# PRE7, Proteasome subunit beta type-6, Saccharomyces cerevisiae [P23724]

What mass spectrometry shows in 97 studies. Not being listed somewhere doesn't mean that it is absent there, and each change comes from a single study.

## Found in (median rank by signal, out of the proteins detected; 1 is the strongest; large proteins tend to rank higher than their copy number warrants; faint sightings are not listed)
- meiotic cells | rank 590 of 2600 (1 study)
- cultured cells | rank 660 of 3000 (87 studies, middle half 490 to 760)
- colonies | rank 720 of 2500 (1 study)

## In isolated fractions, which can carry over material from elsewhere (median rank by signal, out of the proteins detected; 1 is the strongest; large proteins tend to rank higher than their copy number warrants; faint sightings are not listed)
- cultured cells, cytosol | rank 580 of 2600 (1 study)
- cultured cells, soluble fraction | rank 640 of 2700 (1 study)
- cultured cells, nucleus | rank 850 of 3300 (1 study)
- cultured cells, 1,000 g pellet | rank 1200 of 3900 (1 study)

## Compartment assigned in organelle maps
- proteasome | yeast cells
- proteasome catalytic subunit | yeast cells

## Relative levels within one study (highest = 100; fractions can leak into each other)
- fractions of cultured cells: whole 100, crude membranes 34, carbonate-washed membranes 13, ER membranes, Rtn1 immunoisolation 8
- fractions of cultured cells: 100 kDa filter retentate 100, 50 kDa filter retentate 16
- fractions of cultured cells: cytosol 100, 1,000 g pellet 61, 3,000 g pellet 51, 6,000 g pellet 40, down to 78,000 g pellet 24

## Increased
- Zeocin vs untreated, in wild-type cells — chromatin fraction of alpha-factor G1-arrested Saccharomyces cerevisiae cells — 1.3× (n=3)
- 37 °C for 60 min vs 25 °C, Hsf1-depleted Msn2/4-deleted cells — Saccharomyces cerevisiae cells — 1.6× (n=3)
- Hsf1 depletion with Msn2/Msn4 deletion vs wild type, at 37 °C for 60 min — Saccharomyces cerevisiae cells — 1.7× (n=3)
- 10 h vs 0 h in sporulation medium — diploid SK1 budding yeast cells — 1.6× (n=3)
- prior heat shock vs no heat shock, 1 h glucose starvation — haploid Saccharomyces cerevisiae cells grown in SCD medium — 2.6× (n=4)
- prior heat shock vs no heat shock, 20 h glucose starvation — haploid Saccharomyces cerevisiae cells grown in SCD medium — 2.3× (n=4)
- prior heat shock vs no heat shock, 1 h glucose starvation with antimycin A — haploid Saccharomyces cerevisiae cells grown in SCD medium — 1.6× (n=4)

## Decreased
- rpn4 deletion vs wild type, both untreated — wild-type Saccharomyces cerevisiae cells grown in SCD medium — 1.6× (n=4)
- 37 °C for 30 min then recovery at 25 °C vs 25 °C — soluble fraction of Saccharomyces cerevisiae cultures — 1.5× (n=3)
- 46 °C for 30 min vs 25 °C — soluble fraction of Saccharomyces cerevisiae cultures — 1.8× (n=3)
- 0.45 mM H2O2 (15 min) vs untreated, monosome fraction — sucrose gradient fractions of formaldehyde-crosslinked cytoplasmic extracts from Saccharomyces cerevisiae BY4741 cells — 1.9× (n=4)
- 10 mM 3-AT (15 min) vs untreated, monosome fraction — sucrose gradient fractions of formaldehyde-crosslinked cytoplasmic extracts from Saccharomyces cerevisiae BY4741 cells — 1.7× (n=4)

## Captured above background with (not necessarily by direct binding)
- HA-PUB1 WT pull-down vs background control pull-down — anti-HA pull-downs from Saccharomyces cerevisiae cell lysates — 4.6× (n=5)
- HA-PUB1 mutant N pull-down vs background control pull-down — anti-HA pull-downs from Saccharomyces cerevisiae cell lysates — 2.7× (n=5)

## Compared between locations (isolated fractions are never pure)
- Elo3-isolated ER membranes vs whole cell lysate — Saccharomyces cerevisiae cells expressing Elo3 bait grown in SCD complete medium — 5.9× lower (n=3)
- Rtn1-isolated ER membranes vs whole cell lysate — Saccharomyces cerevisiae cells expressing Rtn1 bait grown in SCD complete medium — 4.8× lower (n=3)

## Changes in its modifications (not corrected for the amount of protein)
- S104 phosphorylation (P23724): nitrogen starvation vs exponential growth, wild type — Saccharomyces cerevisiae wild-type cells grown in synthetic dextrose complete medium — 2.1× lower (n=6)
- S107 phosphorylation (P23724): nitrogen starvation vs exponential growth, wild type — Saccharomyces cerevisiae wild-type cells grown in synthetic dextrose complete medium — 1.6× lower (n=6)